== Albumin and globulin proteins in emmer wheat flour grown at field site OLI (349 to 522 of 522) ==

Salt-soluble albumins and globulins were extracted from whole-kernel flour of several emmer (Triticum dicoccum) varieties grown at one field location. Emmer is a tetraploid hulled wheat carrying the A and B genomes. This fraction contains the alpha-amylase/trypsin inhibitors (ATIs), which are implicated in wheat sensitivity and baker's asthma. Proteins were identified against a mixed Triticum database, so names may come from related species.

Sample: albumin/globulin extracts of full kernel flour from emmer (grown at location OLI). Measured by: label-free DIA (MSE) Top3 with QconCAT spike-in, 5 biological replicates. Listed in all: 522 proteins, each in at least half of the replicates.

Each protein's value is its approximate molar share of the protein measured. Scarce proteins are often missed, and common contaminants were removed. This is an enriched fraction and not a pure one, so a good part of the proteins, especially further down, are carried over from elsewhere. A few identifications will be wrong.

• Formate dehydrogenase, mitochondrial (TRITD_7Av1G084520) | 320 ppm
• Heat shock protein 90 (LOC543244) | 320 ppm
• Uncharacterized protein (TRITD_4Av1G010230) | 320 ppm
• Non-specific lipid-transfer protein 2G (TRIUR3_09776) | 320 ppm
• Uncharacterized protein (LOC123058547) | 320 ppm
• PKS_ER domain-containing protein (LOC123107426) | 310 ppm
• Glyco_hydro_18 domain-containing protein (A0A3B6TH67) | 310 ppm
• Endoglucanase (TRITD_6Bv1G038630) | 310 ppm
• Peptidyl-prolyl cis-trans isomerase (TRITD_1Bv1G001930) | 310 ppm
• Histone domain-containing protein (TRITD_1Av1G204440) | 310 ppm
• Non-specific lipid-transfer protein (A0A3B6HVU8) | 310 ppm
• MBD domain-containing protein (TRITD_5Av1G198170) | 310 ppm
• Uncharacterized protein (TRAES_3BF087900030CFD_c1) | 310 ppm
• Low molecular weight glutenin subunit (Q52NZ6) | 310 ppm
• Endoglucanase (LOC123185508) | 310 ppm
• Non-specific lipid-transfer protein (A0A3B6IRG5) | 310 ppm
• HMW glutenin subunit 1Bx13 (A5HMG1) | 310 ppm
• 14_3_3 domain-containing protein (TRITD_4Av1G096940) | 300 ppm
• Defensin Tk-AMP-D1.1 (P84965) | 300 ppm
• Starch synthase, chloroplastic/amyloplastic (TRITD_4Av1G243640) | 300 ppm
• Aldo_ket_red domain-containing protein (TRITD_2Bv1G158440) | 300 ppm
• Cysteine proteinase inhibitor (CAMPLR22A2D_LOCUS1134) | 300 ppm
• AA_TRNA_LIGASE_II domain-containing protein (TRITD_3Av1G240310) | 300 ppm
• Glucose-1-phosphate adenylyltransferase (agpl) | 300 ppm
• Xylanase inhibitor XIP-III (Xip-III) | 290 ppm
• Uncharacterized protein (TRITD_1Av1G113230) | 290 ppm
• AAI domain-containing protein (A0A3B6NTB1) | 290 ppm
• Peptidyl-prolyl cis-trans isomerase (CYP23-a) | 280 ppm
• VOC domain-containing protein (LOC123081835) | 280 ppm
• BOWMAN_BIRK domain-containing protein (LOC123056724) | 280 ppm
• phosphoenolpyruvate carboxylase (LOC123127443) | 280 ppm
• Uncharacterized protein (TRITD_7Av1G052740) | 280 ppm
• Aldose 1-epimerase (A0A3B6TFV2) | 280 ppm
• Cupin type-1 domain-containing protein (LOC123105870) | 280 ppm
• Uncharacterized protein (TRITD_3Av1G209900) | 280 ppm
• Phytocyanin domain-containing protein (LOC123108157) | 270 ppm
• Bifunctional inhibitor/plant lipid transfer protein/seed storage helical domain-containing protein (LOC123150303) | 270 ppm
• Low-molecular-weight glutenin subunit (F8SGM4) | 270 ppm
• Uncharacterized protein (TRITD_3Av1G161850) | 270 ppm
• Peroxidase (TRITD_4Av1G243510) | 260 ppm
• Grain softness protein 1B (Gsp1B) | 260 ppm
• Glucose-6-phosphate isomerase (TRITD_1Av1G009070) | 260 ppm
• Aldo_ket_red domain-containing protein (A0A3B5Y3E4) | 260 ppm
• Aldose 1-epimerase (LOC123189414) | 260 ppm
• Translationally controlled tumor protein (TCTP) | 260 ppm
• Histone H2A (TRITD_3Av1G031020) | 260 ppm
• SHSP domain-containing protein (TRITD_4Av1G033110) | 260 ppm
• Uncharacterized protein (TRITD_3Bv1G094500) | 260 ppm
• Phosphoglycerate kinase (TRIUR3_19903) | 260 ppm
• Cysteine proteinase inhibitor (LOC123078150) | 260 ppm
• Peptidase_M24 domain-containing protein (TRITD_1Av1G143620) | 250 ppm
• Gamma-hordein-3 (TRIUR3_02355) | 250 ppm
• Uncharacterized protein (TRITD_2Av1G025270) | 250 ppm
• Uncharacterized protein (CAMPLR22A2D_LOCUS5051) | 250 ppm
• Pyruvate, phosphate dikinase (A0A3B5Y1F9) | 250 ppm
• Uncharacterized protein (LOC123128716) | 250 ppm
• Uncharacterized protein (TRITD_5Av1G009800) | 250 ppm
• Uncharacterized protein (TRITD_1Av1G176390) | 250 ppm
• HMW glutenin x-type subunit 1Bx6 (Glu-1Bx) | 250 ppm
• ATP synthase subunit alpha (TRITD_3Bv1G245150) | 240 ppm
• Plant antimicrobial peptide domain-containing protein (LOC123186422) | 240 ppm
• Uncharacterized protein (TRITD_4Bv1G160070) | 240 ppm
• Serine carboxypeptidase 2 (CBP2) | 240 ppm
• Trypsin/alpha-amylase inhibitor CMX2 (Q43691) | 240 ppm
• SHSP domain-containing protein (TRIUR3_16950) | 240 ppm
• lactoylglutathione lyase (LOC123134215) | 230 ppm
• Fructose-1,6-bisphosphate aldolase 18 (FBA18) | 230 ppm
• Cupin type-1 domain-containing protein (TRITD_7Bv1G227950) | 230 ppm
• Calmodulin (P04464) | 220 ppm
• Uncharacterized protein (TRITD_4Bv1G108570) | 220 ppm
• 5-methyltetrahydropteroyltriglutamate--homocysteine S-methyltransferase (A0A3B6K9Q1) | 220 ppm
• Eukaryotic translation initiation factor 5A (TRITD_2Av1G148430) | 220 ppm
• Xylanase inhibitor (xi-IIA) | 220 ppm
• Uncharacterized protein (LOC123116545) | 220 ppm
• Low molecular weight glutenin subunit t128 (LMW) | 210 ppm
• Cold shock domain protein 2 (LOC123056303) | 210 ppm
• Nucleoside diphosphate kinase (TRITD_1Bv1G228610) | 210 ppm
• phosphoenolpyruvate carboxylase (TRAES_3BF117100180CFD_c1) | 210 ppm
• Chitin-binding type-1 domain-containing protein (TRITD_3Av1G173680) | 210 ppm
• Aspartate aminotransferase (B0FRH4) | 210 ppm
• 30S ribosomal protein S11, chloroplastic (LOC123143951) | 210 ppm
• Uncharacterized protein (TRIUR3_07263) | 200 ppm
• Ribos_L4_asso_C domain-containing protein (TRITD_5Av1G219140) | 200 ppm
• Uncharacterized protein (TRITD_4Bv1G062200) | 200 ppm
• Uncharacterized protein (TRITD_4Bv1G013910) | 200 ppm
• Low molecular weight glutenin (B8XU59) | 200 ppm
• Uncharacterized protein (TRITD_5Av1G232950) | 200 ppm
• Uncharacterized protein (TRITD_4Av1G198150) | 200 ppm
• Uncharacterized protein (TRITD_7Bv1G119040) | 200 ppm
• Uncharacterized protein (A0A3B5ZW34) | 200 ppm
• Low molecular weight glutenin (Glu-B3) | 200 ppm
• High molecular weight glutenin 1Ax2.1 (Glu-1Ax2.1) | 190 ppm
• Uncharacterized protein (LOC123111177) | 190 ppm
• Serpin-N3.2 (H9AXB3) | 190 ppm
• Histone H2A (TRITD_3Bv1G281080) | 190 ppm
• Thaumatin-like protein (LOC123106366) | 190 ppm
• Uncharacterized protein (TRITD_7Av1G226520) | 190 ppm
• DnaJ_C domain-containing protein (TRITD_1Bv1G212010) | 190 ppm
• Glutenin HMW subunit 1Ax (glu-1A-1) | 180 ppm
• Phytocyanin domain-containing protein (LOC123125905) | 180 ppm
• Uncharacterized protein (TRITD_3Bv1G271190) | 180 ppm
• UDP-arabinopyranose mutase (LOC123190672) | 170 ppm
• Amine oxidase (TRITD_2Bv1G024010) | 170 ppm
• PA domain-containing protein (TRITD_2Bv1G036540) | 170 ppm
• Uncharacterized protein (TRITD_4Av1G053880) | 170 ppm
• PMEI domain-containing protein (TRIUR3_16780) | 160 ppm
• Flavodoxin-like domain-containing protein (TRITD_1Av1G189920) | 160 ppm
• H15 domain-containing protein (LOC123105439) | 160 ppm
• SMP domain-containing protein (LOC123151325) | 150 ppm
• Uncharacterized protein (LOC123191086) | 150 ppm
• Uncharacterized protein (TRITD_2Av1G288880) | 150 ppm
• Uncharacterized protein (LOC123107144) | 150 ppm
• Uncharacterized protein (TRITD_6Av1G214650) | 150 ppm
• Uncharacterized protein (T1MQY4) | 150 ppm
• Dehydrin (Q6IVU6) | 150 ppm
• Bifunctional inhibitor/plant lipid transfer protein/seed storage helical domain-containing protein (LOC123088596) | 140 ppm
• Histone H2A (TRITD_6Av1G037160) | 140 ppm
• Ubiquitin-like domain-containing protein (TRITD_6Av1G045630) | 140 ppm
• AB hydrolase-1 domain-containing protein (TRITD_7Bv1G054860) | 140 ppm
• WHy domain-containing protein (TRITD_3Bv1G067600) | 140 ppm
• Uncharacterized protein (TRIUR3_00911) | 140 ppm
• Heat shock protein 17.3 (Tahsp17.3) | 140 ppm
• GSP1 (Gsp1) | 140 ppm
• Uncharacterized protein (TRITD_4Bv1G126530) | 140 ppm
• SHSP domain-containing protein (TRITD_3Av1G035580) | 140 ppm
• Uncharacterized protein (TRITD_1Bv1G076140) | 130 ppm
• Caffeoyl-CoA O-methyltransferase (LOC123159214) | 130 ppm
• Glutenin, high molecular weight subunit PW212 (P08489) | 130 ppm
• Uncharacterized protein (TRITD_5Av1G149610) | 130 ppm
• Glutaredoxin (B5A8A6) | 130 ppm
• Glyco_hydro_18 domain-containing protein (TRITD_4Av1G137060) | 130 ppm
• Cupin type-1 domain-containing protein (LOC123098392) | 130 ppm
• Uncharacterized protein (T1NLG4) | 120 ppm
• Uncharacterized protein (A0A3B6U2D8) | 120 ppm
• AAI domain-containing protein (A0A3B6U775) | 120 ppm
• High-molecular-weigh glutenin subunit 1By15 (HMW-GS) | 120 ppm
• 6PGD domain-containing protein (TRITD_7Av1G007490) | 120 ppm
• Serpin-Z1B (P93693) | 120 ppm
• Nucleoredoxin (NRX) | 120 ppm
• Metallophos domain-containing protein (TRITD_4Av1G029970) | 120 ppm
• Glutathione S-transferase (A0A3B6N0E5) | 110 ppm
• AAI domain-containing protein (LOC123100796) | 100 ppm
• Dimeric alpha-amylase inhibitor (A5HE29) | 99 ppm
• HMW glutenin subunit Ty-4 (B2LS26) | 98 ppm
• SERPIN domain-containing protein (LOC100037548) | 97 ppm
• Peroxidase (A0A3B6H2L0) | 94 ppm
• Phosphoglycerate kinase (TRITD_7Av1G251110) | 94 ppm
• Avenin-3 (TRIUR3_02353) | 94 ppm
• Gamma-interferon-inducible lysosomal thiol reductase (TRIUR3_28410) | 90 ppm
• Alpha-gliadin (A0A1W6C2K0) | 88 ppm
• Alpha-gliadin storage protein (A0A1P8DSP3) | 88 ppm
• Alpha-gliadin (Gli-Z5) | 88 ppm
• Knottins-like domain-containing protein (A0A3B6TW80) | 86 ppm
• Uncharacterized protein (TRITD_2Av1G082440) | 83 ppm
• Uncharacterized protein (TRITD_5Bv1G199600) | 83 ppm
• Uncharacterized protein (LOC123174596) | 81 ppm
• Low-molecular-weight glutenin subunit (Glu-B3C) | 79 ppm
• Uncharacterized protein (TRITD_4Av1G002700) | 76 ppm
• SHSP domain-containing protein (TRITD_3Bv1G012590) | 76 ppm
• Dehydrin WZY1-1 (Q8W192) | 75 ppm
• SHSP domain-containing protein (TRAES_3BF066700050CFD_c1) | 74 ppm
• Uncharacterized protein (LOC123124921) | 69 ppm
• SERPIN domain-containing protein (LOC100415825) | 67 ppm
• High-molecular-weight glutenin subunit (Glu-A1-2) | 65 ppm
• Uncharacterized protein (TRITD_5Bv1G039950) | 60 ppm
• Fructose-bisphosphate aldolase (LOC123079991) | 58 ppm
• Endochitinase (A0A023W5U7) | 47 ppm
• Peptidyl-prolyl cis-trans isomerase (TRITD_6Bv1G223400) | 47 ppm
• Puroindoline B (Pinb) | 46 ppm
• Xylanase inhibitor (xi-IIB) | 40 ppm
• Uncharacterized protein (TRITD_2Bv1G178040) | 36 ppm
• ABA-inducible protein WRAB1 (Wrab19) | 29 ppm
• Heat shock protein 1 (A0A2Z6ERN7) | 26 ppm
• High molecular weight glutenin subunit 1Dy3 (A0A0K0KDM6) | 21 ppm